OsI_01816 Ribosomal_L23eN domain-containing protein in Oryza sativa

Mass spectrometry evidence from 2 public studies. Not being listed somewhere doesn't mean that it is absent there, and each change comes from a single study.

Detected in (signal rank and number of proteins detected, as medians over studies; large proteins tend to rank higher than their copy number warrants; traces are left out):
leaf [no. 3700 of 10000 (1 study)]

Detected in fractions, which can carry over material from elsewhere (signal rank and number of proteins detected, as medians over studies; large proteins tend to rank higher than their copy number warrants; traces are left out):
leaf sheath, plasma membrane [no. 280 of 1900 (1 study)]
leaf, plasma membrane [no. 320 of 2000 (1 study)]
etiolated seedling, plasma membrane [no. 280 of 1500 (1 study)]